== mia40 (Mitochondrial intermembrane space import and assembly protein 40), Schizosaccharomyces pombe ==

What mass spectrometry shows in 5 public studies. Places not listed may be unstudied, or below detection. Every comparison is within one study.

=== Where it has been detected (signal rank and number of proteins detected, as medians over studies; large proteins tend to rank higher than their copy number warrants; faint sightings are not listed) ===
• cultured cells [no. 900 of 2300 (3 studies, 620 to 1400)]

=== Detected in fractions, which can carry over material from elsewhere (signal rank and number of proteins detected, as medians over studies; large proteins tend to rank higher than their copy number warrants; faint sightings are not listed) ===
• cultured cells, culture medium [no. 790 of 2800 (1 study)]

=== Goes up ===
• phosphate-free medium for 8 h vs before starvation — Schizosaccharomyces pombe whole-cell lysates — 1.5-fold
• phosphate-free medium for 12 h vs before starvation — Schizosaccharomyces pombe whole-cell lysates — 1.5-fold
• phosphate-free medium for 24 h vs before starvation — Schizosaccharomyces pombe whole-cell lysates — 1.5-fold